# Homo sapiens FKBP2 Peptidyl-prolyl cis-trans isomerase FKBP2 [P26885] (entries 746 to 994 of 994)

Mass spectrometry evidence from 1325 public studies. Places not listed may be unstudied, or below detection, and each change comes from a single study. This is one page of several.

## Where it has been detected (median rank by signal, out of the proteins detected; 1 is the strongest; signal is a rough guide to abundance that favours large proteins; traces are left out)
* GSC456 glioblastoma stem cells [#3700 of 7000 (1 study)]
* urothelial cells [#3800 of 7500 (1 study)]
* HMy2.C1R cells [#3900 of 7700 (1 study)]
* urothelial cells (Homo sapiens with BK polyomavirus) [#3900 of 7500 (1 study)]
* HFFF2 cells (Homo sapiens with Human betaherpesvirus 5) [#3700 of 6800 (1 study)]
* nasal epithelium ALI culture (Homo sapiens with Severe acute respiratory syndrome coronavirus 2) [#3000 of 4300 (1 study)]
* HCCLM3 cells [#3500 of 5800 (1 study)]
* testis [#3400 of 5700 (1 study)]
* K029A cells [#3700 of 6600 (1 study)]
* HFFF2 cells [#3800 of 6700 (1 study)]
* HEK293T cells (Homo sapiens with Severe acute respiratory syndrome coronavirus 2) [#3300 of 5200 (1 study)]
* MEL202 R625G-DEG cells [#4300 of 7900 (1 study)]
* mammary xenograft tumor (Homo sapiens with Mus musculus) [#4400 of 8100 (1 study)]
* TIG-3 cells [#4100 of 6700 (1 study)]
* OCI-Ly1 cells [#4500 of 7900 (1 study)]
* fibroblasts (Homo sapiens with Murine respirovirus) [#4400 of 7300 (1 study)]
* osteoblasts [#4500 of 7100 (1 study)]
* KBM-7 cells [#4600 of 7500 (1 study)]
* tumor [#4200 of 6200 (1 study)]
* giant cell tumor of bone cells [#4600 of 7000 (1 study)]
* osteosarcoma cells [#4800 of 7100 (1 study)]
* embryoid bodies [#4900 of 7200 (1 study)]

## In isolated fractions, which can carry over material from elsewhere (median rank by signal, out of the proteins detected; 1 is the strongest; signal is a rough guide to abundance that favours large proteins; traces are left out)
* CD138+ myeloma plasma cells, cell surface [#6 of 330 (1 study)]
* myeloma plasma cells, cell surface [#26 of 2000 (1 study)]
* MDA-MB-231 cells, membranes [#120 of 4300 (1 study)]
* placenta, culture medium [#49 of 360 (1 study)]
* U2OS cells, mitochondrial membranes [#160 of 3600 (1 study)]
* K562 cells, mitochondria soluble fraction [#130 of 2200 (1 study)]
* A549 cells, early endosomes (Homo sapiens with Influenza A virus) [#320 of 7400 (1 study)]
* U2OS cells, mitochondria-enriched membranes [#280 of 3900 (1 study)]
* liver, microsomes [#280 of 3800 (1 study)]
* A549 cells, late endosomes (Homo sapiens with Influenza A virus) [#400 of 7200 (1 study)]
* foreskin fibroblasts, cytoplasm [#400 of 5900 (1 study)]
* THP-1 macrophages, lipid droplets [#210 of 1600 (1 study)]
* HEK293T cells, SEC61b-positive ER membrane vesicles [#220 of 1700 (1 study)]
* HEK293 cells, mitochondria [#460 of 7000 (2 studies, 160 to 750)]
* IMR-5 cells, plasma membrane [#370 of 4500 (1 study)]
* 16HBE14o- cells, microvesicles [#370 of 3800 (1 study)]
* HEK293F cells, microsomes [#360 of 3500 (1 study)]
* engineered vascular tissue, soluble extract [#550 of 8100 (1 study)]
* HEK293T cells, REEP5-positive ER membrane vesicles [#370 of 3700 (1 study)]
* SW480 cells, culture medium [#450 of 5100 (1 study)]
* K562 cells, mitochondria insoluble fraction [#350 of 2700 (1 study)]
* umbilical vein endothelial cells, mitochondria (Homo sapiens with Acinetobacter baumannii) [#350 of 2600 (1 study)]
* NLF cells, plasma membrane [#470 of 4300 (1 study)]
* SK-N-BE(2)-C cells, plasma membrane [#520 of 4900 (1 study)]
* pancreatic cancer cell lines, cell surface [#450 of 3600 (1 study)]
* brain white matter, myelin [#520 of 4600 (1 study)]
* SH-SY5Y cells, extracellular neuromelanin-like granules [#340 of 1900 (1 study)]
* amniotic epithelial cells, culture medium [#230 of 890 (1 study)]
* MCF7 cells, membrane and organelle fraction [#340 of 1800 (1 study)]
* HCT116 cells, nucleus [#580 of 4700 (1 study)]
* DOK cells, migrasomes [#410 of 2300 (1 study)]
* fibroblasts, mitochondria-enriched membranes [#480 of 3100 (1 study)]
* amniotic mesenchymal stem cells, culture medium [#280 of 970 (1 study)]
* substantia nigra, neuromelanin granules [#390 of 1800 (1 study)]
* HEK293T cells, mitochondria [#490 of 2800 (2 studies, 300 to 670)]
* NCCIT cells, membranes [#550 of 3400 (1 study)]
* Kelly cells, plasma membrane [#560 of 3400 (1 study)]
* angular gyrus, Sarkosyl-soluble fraction [#620 of 4000 (1 study)]
* NB-EBC1 cells, plasma membrane [#720 of 5000 (1 study)]
* SH-SY5Y cells, cell surface [#490 of 2300 (1 study)]
* HPDE cells, culture medium [#460 of 2000 (1 study)]
* HEK293T cells, lysosomes [#540 of 2700 (1 study)]
* SH-SY5Y cells, plasma membrane [#710 of 4600 (1 study)]
* retinal pigment epithelium, mitochondria-enriched fraction [#680 of 4100 (1 study)]
* RPMI 8226 cells, cell surface [#570 of 2900 (2 studies, 260 to 890)]
* HEK293 cells, nucleoplasm [#680 of 4000 (1 study)]
* ASC52telo cells, extracellular vesicles [#670 of 3700 (1 study)]
* liver, low-speed pellet [#660 of 3600 (1 study)]
* 16HBE14o- cells, microvesicles (Homo sapiens with Mycobacteroides abscessus) [#740 of 4500 (1 study)]
* HEK293F cells, cytoplasm [#850 of 5700 (1 study)]
* NBL-S cells, plasma membrane [#790 of 4800 (1 study)]
* umbilical vein endothelial cells, mitochondria [#650 of 2900 (1 study)]
* BEAS-2B cells, cytoplasm [#740 of 3800 (1 study)]
* K562 cells, mitochondria [#680 of 3100 (1 study)]
* MM.1S cells, cell surface [#660 of 2900 (1 study)]
* ARPE-19 cells, late endosomes [#600 of 2400 (1 study)]
* THP-1 cells, culture medium [#550 of 2000 (1 study)]
* liver, RIPA-soluble fraction [#600 of 2200 (1 study)]
* LS1034 cells, culture medium [#970 of 5700 (1 study)]
* mesenchymal stromal cells, extracellular vesicles [#610 of 2200 (1 study)]
* IMR-90 cells, soluble fraction [#1100 of 7100 (1 study)]
* AMO-1 cells, cell surface [#770 of 3400 (1 study)]
* NGP cells, plasma membrane [#1000 of 5500 (1 study)]
* glioblastoma cells, mitochondria-associated membranes [#1200 of 7500 (1 study)]
* spinal cord, synaptoneurosomes [#1100 of 5500 (1 study)]
* KG-1a cells, SMA-resistant membranes [#740 of 2700 (1 study)]
* HNSCC cell lines, culture medium [#840 of 3000 (1 study)]
* neuroblastoma xenograft, plasma membrane [#1000 of 4300 (1 study)]
* pancreatic ductal adenocarcinoma cells, secretome [#860 of 3100 (1 study)]
* retina, lysis buffer extract [#1000 of 4400 (1 study)]
* SK-N-AS cells, plasma membrane [#1000 of 4400 (1 study)]
* colorectal cancer organoids, culture medium [#960 of 3700 (1 study)]
* MDA-MB-231 cells, cytosol [#1100 of 4200 (1 study)]
* HEK293T cells, microsomes [#1300 of 6400 (1 study)]
* plasma cells, cell surface [#1100 of 3500 (1 study)]
* hippocampus, RIPA buffer extract [#1200 of 4200 (1 study)]

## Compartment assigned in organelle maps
* endoplasmic reticulum [Flp-In 293 cells, MRC-5 cells, U2OS cells, liver, HEK293 cells, SGBS adipocytes, THP-1 cells, iNeurons, CFBE41o- cells, A549 cells]

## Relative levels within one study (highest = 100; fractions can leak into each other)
* hCMEC/D3 cells crude membranes 100, hCMEC/D3 cells plasma membrane 85, HBMEC/ciB cells crude membranes 49, HBMEC/ciB cells plasma membrane 40
* BT-549 cells 100, HCC1937 cells 95, SK-BR-3 cells 85, HCC1569 cells 76, down to LCC2 cells 51
* HCC1419 cells 100, SUM149PT cells 52, HCC38 cells 49, MDA-MB-157 cells 47, down to HCC1143 cells 35
* SQ20B cells 100, JSQ-3 cells 69, SCC61 cells 24
* neural progenitor cells 100, cortical neurons 92, induced pluripotent stem cells 36
* hepatocytes 100, Kupffer cells 29, hepatic stellate cells 12, liver sinusoidal endothelial cells 8
* HT-29 cells 100, RKO cells 49, induced pluripotent stem cells 43
* SUP-B15 cells cell surface 100, BV-173 cells cell surface 88, TOM-1 cells cell surface 45, SEM cells cell surface 32
* KG-1a cells 100, HL-60 cells 74, MM1 cells 67, PLB-985 cells 60, down to OCI-AML5 cells 21
* TALL-104 cells 100, BE-13 cells 97, COG-LL-394h cells 85, TANOUE cells 84, down to COG-LL-402h cells 41
* TT cells 100, SU.86.86 cells 41, COR-L24 cells 21, KYSE-270 cells 19
* SK-N-AS cells 100, CAL-33 cells 75, Jurkat cells 57, HEK293T cells 47
* adipocytes 100, stromal vascular fraction 57, white adipose tissue 50
* U2OS cells 100, RPE1 cells 76, HCT116 cells 54, HEK293T cells 36
* PLC/PRF/5 cells 100, HLE cells 47, Hep3B cells 41, HLF cells 36, down to HuH-1 cells 21
* LPS141 cells 100, NCI-H1975 cells 86, SK-MEL-147 cells 83, BLM cells 74, down to A431 cells 47
* SW1990 cells 100, AsPC-1 cells 97, Panc 10.05 cells 52, HPAC cells 45, down to MIA PaCa-2 cells 30
* PLC/PRF/5 cells 100, HLE cells 47, Hep3B cells 41, HLF cells 36, down to HuH-1 cells 22
* NCI-H1437 cells culture medium 100, NCI-H23 cells culture medium 92, NCI-H1975 cells culture medium 30
* GIN28 cells 100, GIN8 cells 83, GIN31 cells 53, astrocytes 42
* GIN8 cells membranes 100, GIN28 cells membranes 96, GIN31 cells membranes 69, astrocytes membranes 47
* CaOV3 cells 100, OVSAHO cells 100, KURAMOCHI cells 99, SK-OV-3 cells 60, down to ES-2 cells 39
* fractions of HEK293T cells: REEP5-positive ER membrane vesicles 100, microsomes 23, whole 15
* fractions of HEK293T cells: SEC61b-positive ER membrane vesicles 100, microsomes 26, whole 12
* fractions of MDA-MB-231 cells: motile vesicles 100, large extracellular vesicles 66, blebbisomes 50, small extracellular vesicles 2

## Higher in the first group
* 6 Gy irradiation (48 h) vs untreated, in PBRM1 knockout cells — human 1BR3-hTERT immortalized fibroblasts — 1.4× (n=2)
* 22Rv1 prostate cancer cells vs benign RWPE-1 cells, both in MEM — human 22Rv1 prostate cancer cells vs human RWPE-1 benign prostate epithelial cells — 1.7× (n=3)
* PR8 wild-type influenza A virus infection vs mock — human A549 cells — 1.5× (n=6)
* doxycycline-induced EWSR1-FLI1 knockdown vs untreated — human A673 Ewing sarcoma cells with doxycycline-inducible EWSR1-FLI1 shRNA — 1.5× (n=3)
* ulcerative colitis affected area vs control — ascending colon biopsies from pediatric patients — 2.4× (n=30)
* BT-549 triple-negative breast cancer cells vs non-tumorigenic MCF-10A cells — human BT-549 breast cancer cells vs human MCF-10A breast epithelial cells — 1.8× (n=9)
* 24 h after BCR stimulation vs before stimulation — primary chronic lymphocytic leukemia B cells from peripheral blood of patients, cultured ex vivo — 1.5× (n=6)
* 48 h after BCR stimulation vs before stimulation — primary chronic lymphocytic leukemia B cells from peripheral blood of patients, cultured ex vivo — 1.5× (n=6)
* 96 h after BCR stimulation vs before stimulation — primary chronic lymphocytic leukemia B cells from peripheral blood of patients, cultured ex vivo — 1.9× (n=6)
* Torin plus ATR inhibitor vs Torin alone — cultured human cells (FamC set) — 1.4× (n=4)
* STM METTL3 inhibitor vs DMSO — cultured human cells — 1.4× (n=4)
* 120 days of differentiation vs undifferentiated stem cells — human neocortex-derived neuroepithelial stem cell cultures — 1.7× (n=2)
* embryoid bodies vs iPSCs — embryoid bodies differentiated from human hi12 iPSCs vs human hi12 induced pluripotent stem cells — 1.4× (n=3)
* Barrett's esophagus vs normal esophagus — esophageal biopsies from humans — 2.3× (n=5)
* indisulam (24 h) vs DMSO — human HCT116 cells — 1.6× (n=6)
* CSC-enriched spheroids in serum-free 3D culture vs adherent parental cells in serum-containing medium — human HCT116 colorectal cancer cells — 3.4× (n=3)
* E326K GCase overexpression vs empty vector — human Flp-In T-REx HEK293 cells inducibly expressing V5-FLAG-tagged GCase or empty vector — 1.6× (n=2)
* L444P GCase overexpression vs empty vector — human Flp-In T-REx HEK293 cells inducibly expressing V5-FLAG-tagged GCase or empty vector — 1.5× (n=2)
* chronic heat stress 39 °C for 4 days vs 37 °C, wild type — human HEK293T cells — 1.5× (n=3)
* chronic heat stress 39 °C for 4 days vs 37 °C, Hsp90α knockout — human HEK293T cells — 1.5× (n=3)
* day 12 of HC3X differentiation vs day 0 undifferentiated — human induced pluripotent stem cells undergoing hepatogenic differentiation — 2.1× (n=4)
* day 20 of HC3X differentiation vs day 0 undifferentiated — human induced pluripotent stem cells undergoing hepatogenic differentiation — 1.9× (n=4)
* RSL3 vs vehicle (DMSO) — human HT-1080 fibrosarcoma cells — 1.4× (n=3)
* day 7 vs day 0 of differentiation — human imBMEP-A immortalized bone marrow erythroid progenitor cells — 2.1× (n=8)
* replicative senescent vs proliferative — NP-40-insoluble fraction of human IMR90 lung fibroblasts — 2.3× (n=4)
* replicative senescent vs proliferative, both ATP-supplemented — NP-40-insoluble fraction of human IMR90 lung fibroblasts — 1.8× (n=4)
* Inflachromene (5 days) vs untreated — proliferative early-passage human IMR90 lung fibroblasts — 2× (n=3)
* day 2 vs day 0 of neuronal differentiation — H9 human embryonic stem cells differentiating into induced neurons by NGN2 induction — 1.3× (n=2)
* day 8 vs day 0 of neuronal differentiation — H9 human embryonic stem cells differentiating into induced neurons by NGN2 induction — 1.8× (n=2)
* day 10 vs day 0 of neuronal differentiation — H9 human embryonic stem cells differentiating into induced neurons by NGN2 induction — 1.9× (n=2)
* day 12 vs day 0 of neuronal differentiation — H9 human embryonic stem cells differentiating into induced neurons by NGN2 induction — 1.8× (n=2)
* day 7 of neuronal induction vs undifferentiated iPSCs — human iPSC-derived cells carrying doxycycline-inducible NGN2, cultured feeder-free — 1.7× (n=3)
* iPSC 201B7 vs parental dermal fibroblasts — human induced pluripotent stem cells 201B7 vs human dermal fibroblasts HDF1388 in culture — 1.7× (n=3)
* day 17 of differentiation vs day 0 — human induced pluripotent stem cells differentiated into keratinocytes in culture — 1.9× (n=5)
* day 4 of differentiation vs day 0 iPSCs — human Ff-I01 iPSCs differentiated into hepatocyte-like cells in 2D culture — 1.5× (n=2)
* day 7 of differentiation vs day 0 iPSCs — human Ff-I01 iPSCs differentiated into hepatocyte-like cells in 2D culture — 2.5× (n=3)
* day 9 of differentiation vs day 0 iPSCs — human Ff-I01 iPSCs differentiated into hepatocyte-like cells in 2D culture — 1.5× (n=3)
* day 11 of differentiation vs day 0 iPSCs — human Ff-I01 iPSCs differentiated into hepatocyte-like cells in 2D culture — 1.7× (n=3); this study has 3 more such comparisons
* apical-out suspension culture vs Matrigel culture, both in differentiation medium for 6 days — human jejunal enteroids derived from adult stem cells — 1.6× (n=4)
* differentiation day 4 (96 h) vs proliferating myoblasts (day -1) — immortalized human KM155C25 skeletal muscle satellite cells — 1.5× (n=3)
* hepatocellular carcinoma vs intrahepatic cholangiocarcinoma on normal liver — fresh-frozen tumour tissue from patients with liver or bile duct cancers — 2.8× (n=6)
* 10 nM R1881 vs ethanol vehicle — human LNCaP cells grown in charcoal-stripped serum medium — 2× (n=3)
* day 15 of differentiation vs day 0, wild type — human LUHMES cells differentiated towards neurons in culture — 1.6× (n=3)
* M1 macrophages vs monocytes — monocyte-derived myeloid cells from healthy human blood donors vs monocytes from healthy human blood donors — 2.2× (n=3)
* long-term estrogen-deprived (LTED) vs parental, both serum-starved and unstimulated — human MCF7 breast cancer cells — 2.1× (n=3)
* tamoxifen-resistant (TAMR) vs parental, both serum-starved and unstimulated — human MCF7 breast cancer cells — 1.5× (n=3)
* long-term estrogen-deprived (LTED) cells in their own estrogen-free medium vs parental cells in normal medium — human MCF7 breast cancer cells — 1.9× (n=3)
* long-term estrogen deprivation vs parental regular medium — human MCF7 breast cancer cells — 2.1× (n=3)
* NEDD4 siRNA knockdown vs control siRNA — human MDA-MB-231 breast cancer cells — 1.4× (n=3)
* palbociclib (7 days) vs DMSO, in serum-containing medium — human MDA-MB-231 breast cancer cells — 1.3× (n=2)
* palbociclib (7 days) vs DMSO, serum-free medium for the last 24 h — human MDA-MB-231 breast cancer cells — 1.3× (n=3)
* E14 (1 µM, 18 h) vs DMSO — human MM.1S multiple myeloma cells — 1.6× (n=4)
* neural progenitor cells vs pluripotent stem cells — neural progenitor cells differentiated from human induced pluripotent stem cells vs human induced pluripotent stem cells — 2.4× (n=6)
* BCL2 inhibitor (72 h) vs DMSO — human high-grade serous ovarian cancer cells — 1.6× (n=3)
* day 59 duct-like organoids vs day 13 pancreatic progenitors — pancreatic cells differentiated in vitro from human embryonic stem cell line HUES8 — 2.3× (n=3)
* crenolanib vs PDGFB — conditioned medium of human pancreatic stellate cells — 1.8× (n=3)
* 500 nM brequinar (7 days) vs DMSO — human PaTu-8902 pancreatic cancer cells — 1.3× (n=3)
* 5 uM brequinar (7 days) vs DMSO — human PaTu-8902 pancreatic cancer cells — 2× (n=3)
* PC3 prostate cancer cells vs benign RWPE-1 cells, both in MEM — human PC3 prostate cancer cells vs human RWPE-1 benign prostate epithelial cells — 1.5× (n=3)
* palbociclib alone (enlarged) vs palbociclib plus Torin1 for 6 days — human RPE1 cells arrested in G1 with palbociclib — 1.5× (n=3)
* retinoic acid (7 days) vs vehicle — human SH-SY5Y neuroblastoma cells — 1.7× (n=3)
* heterozygous USP7 knockout vs wild type, differentiated — human SH-SY5Y neuroblastoma cells — 2.6× (n=3)
* differentiated vs undifferentiated, wild type — human SH-SY5Y neuroblastoma cells — 1.9× (n=3)
* retinoic acid in 10% FBS for 6 days vs undifferentiated — human SH-SY5Y neuroblastoma cells — 2× (n=3)
* retinoic acid then retinoic acid plus TPA in 10% FBS for 6 days vs undifferentiated — human SH-SY5Y neuroblastoma cells — 2.2× (n=3)
* retinoic acid in 3% FBS for 6 days vs undifferentiated — human SH-SY5Y neuroblastoma cells — 1.8× (n=3)
* retinoic acid then retinoic acid plus TPA in 3% FBS for 6 days vs undifferentiated — human SH-SY5Y neuroblastoma cells — 2.1× (n=3)
* differentiation for 10 days vs undifferentiated, wild type — human SH-SY5Y neuroblastoma cells — 1.8× (n=3)
* semantic dementia vs non-demented controls — laser-microdissected grey matter of temporal cortex from human post-mortem brain — 1.6× (n=22)
* early-onset Alzheimer's disease vs age-matched cognitively unimpaired younger controls — post-mortem middle temporal lobe grey matter from human donors — 1.6× (n=11)
* PMA-differentiated M0 macrophages vs undifferentiated THP-1 monocytes — PMA-differentiated human THP-1 macrophages vs human THP-1 cells — 2.4× (n=3)
* 1 nM R1881 for 28 h vs DMSO — human VCaP prostate cancer cells after 2 days in hormone-deprived medium — 1.5× (n=3)
* etoposide-resistant WERI-ETOR vs parental WERI-RB1 — human WERI-RB1 retinoblastoma cells — 1.6× (n=5)
* aging vs control — human WI-38 fibroblast cells — 1.6×

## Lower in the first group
* neoplastic parenchyma vs histologically healthy acinar parenchyma — microdissected parenchymal regions of pancreas from pancreatic ductal adenocarcinoma patients — 3.3× (n=9)
* invasive carcinoma vs FOXJ1-negative epithelium — laser-microdissected epithelial cells from human fallopian tube lesions and high-grade serous carcinoma — 1.5× (n=6)
* AAV5 triple transfection (72 h) vs mock transfection — human FreeStyle 293-F (HEK293) suspension cells — 1.8× (n=3)
* HNF4A DNA-binding domain deletion vs wild type, at day 9 — hepatic progenitor cells (day 9 of differentiation) derived from human embryonic stem cells — 1.7× (n=4)
* ATG12 knockout vs wild type — day-12 induced neurons derived from human H9 embryonic stem cells — 1.4× (n=3)
* day 1 vs day 0 of doxycycline-induced NGN3 differentiation — human NGN3-inducible iPSC-derived neurons (NGN3m line) differentiated in culture — 1.5× (n=3)
* CDS2 knockout vs control sgRNA — human K562 leukemia cells — 1.5× (n=4)
* chromophobe renal cell carcinoma tumour vs adjacent healthy kidney tissue — adjacent non-tumour kidney tissue from patients with chromophobe renal cell carcinoma — 1.6× (n=10)
* hepatocellular carcinoma tumor vs adjacent non-tumor tissue — liver tissue from patients with hepatocellular carcinoma — 2× (n=124)
* severe alcohol-related hepatitis vs healthy liver — RIPA-soluble protein fraction of human liver tissue — 1.9× (n=11)
* co-culture with neural progenitor cells vs spheroids alone — human MCF-7 breast cancer cells FACS-sorted from 3D spheroids — 2.8× (n=4)
* acinar cell carcinoma vs normal — formalin-fixed paraffin-embedded pancreas tissue from people — 2.4× (n=9)
* pancreatoblastoma vs normal — formalin-fixed paraffin-embedded pancreas tissue from people — 4.3× (n=9)
* pancreatic ductal adenocarcinoma vs normal — formalin-fixed paraffin-embedded pancreas tissue from people — 4.8× (n=9)
* pancreatoblastoma vs acinar cell carcinoma — formalin-fixed paraffin-embedded pancreas tissue from people — 1.9× (n=10)
* 48 h after enzymatic dissociation vs undissociated monolayer — human induced pluripotent stem cell-derived retinal pigment epithelium monolayers — 1.5× (n=3)

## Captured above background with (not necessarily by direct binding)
* HA-SARS-CoV-2 ORF3 pull-down vs control pull-down — anti-HA pull-downs from human A549 cells expressing HA-tagged viral proteins — 4.6× (n=4)
* calnexin-HA pull-down vs untagged-cell pull-down, mock-infected — anti-HA pull-downs of ER-enriched post-mitochondrial fractions from human A549 cells — 29× (n=6)
* EMC1-myc (Bpa variants) pull-down vs empty vector control — anti-myc pull-downs from human HEK293T cells — 3.4× (n=4)
* ER-tag anti-HA IP vs control-tag IP — human HEK293T cells expressing EMC3-mScarlet epitope-tag constructs — 39× (n=3)
* 3D spheroids (tumor-initiating cell enriched) vs 2D culture — human L3.6pl pancreatic cancer cells — 1.5× (n=2)
* 673A-Ald probe pull-down vs DMSO no-probe control — streptavidin pull-downs from human cells with doxycycline-induced NRAS Q61R expression after 14 days of senescence induction — 2.5× (n=4)

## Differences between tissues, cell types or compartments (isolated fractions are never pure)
* primary adipocytes vs stromal vascular fraction — Homo sapiens — 1.7× higher (n=7)
* anion exchange late peak vs protein extract — guanidine-HCl extracts of thoracic aortic aneurysm tissue from patients — quantified only in Protein extract (n=3)
* anion exchange early peak vs protein extract — guanidine-HCl extracts of thoracic aortic aneurysm tissue from patients — quantified only in Protein extract (n=3)
* density fraction 4 (endo-lysosomal-enriched EVs) vs fraction 1 (plasma membrane-enriched EVs) — extracellular vesicles isolated by density gradient from postmortem brain tissue of individuals with Alzheimer's disease — 3.2× higher (n=8)
* density fraction 7 (mitochondria-enriched EVs) vs fraction 4 (endo-lysosomal-enriched EVs) — extracellular vesicles isolated by density gradient from postmortem brain tissue of individuals with Alzheimer's disease — 1.7× higher (n=8)
* density fraction 8 vs fraction 1 — extracellular vesicles isolated by density gradient from postmortem brain tissue of individuals with Alzheimer's disease — 2.7× higher (n=5)
* membrane/organelle fraction vs cytosol, resting cells — Homo sapiens CD4+ T cells — 3× higher (n=3)
* cultured fibroblasts vs cultured keratinocytes — Homo sapiens — 3.4× higher (n=5)
* fibroblasts vs embryonic stem cells — Homo sapiens — 2.9× higher (n=3)
* foreskin fibroblasts vs H9 embryonic stem cells — Homo sapiens — 1.3× higher (n=3)
* foreskin fibroblasts vs HS980 embryonic stem cells — Homo sapiens — 1.4× higher (n=3)
* nuclear vs cytoplasmic fraction, mock-infected — Homo sapiens foreskin fibroblasts — 19× lower (n=3)
* HBMEC/ciB vs hCMEC/D3 plasma membrane — Homo sapiens plasma membrane — 2.1× lower (n=3)
* immortalized HCMEC/D3 cells vs primary HBMVEC — Homo sapiens — 1.5× lower (n=3)
* nuclear fraction vs cytoplasmic fraction — Homo sapiens HEK293F cells — 13× lower (n=4)
* microsomes vs cell lysate — human HEK293T cells expressing cleavable epitope-tagged REEP5 — 1.4× higher (n=3)
* microsomes vs cell lysate — human HEK293T cells expressing cleavable epitope-tagged SEC61b — 1.9× higher (n=3)
* hepatic stellate cells vs hepatocytes — Homo sapiens — 8× lower (n=3)
* HLE cells vs PH5CH hepatocytes — Homo sapiens — 1.7× higher (n=3)
* HT-29 cells vs iPSCs — Homo sapiens — 2.4× higher (n=3)
* Huh-7 Lunet hepatoma cells vs HEK293 cells — Homo sapiens — 3.5× higher (n=4)
* 100,000 g pellet vs 10,000 g pellet — extracellular vesicles from conditioned medium of human Jurkat cells — 2.3× lower (n=3)
* KURAMOCHI vs NIHOVCAR3 cells — Homo sapiens — 2.4× higher (n=6)
* liver sinusoidal endothelial cells vs hepatocytes — Homo sapiens — 13× lower (n=3)
* MCF-7 vs HEK293 cells — Homo sapiens — 3.3× higher (n=3)
* MoVes vs small EVs — extracellular vesicles from human MDA-MB-231 breast cancer cells — 47× higher (n=3)
* PC3 vs 22RV1 cells, both vehicle controls in full medium — Homo sapiens — 1.8× lower (n=2)
* SCC-25 cells vs HSC-6 cells — Homo sapiens — 2.2× higher (n=3)

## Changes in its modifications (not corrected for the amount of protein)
* K36 acetylation (P26885): KANSL2 knockout vs wild type — human JJN3 multiple myeloma cells — 2.2× lower (n=4)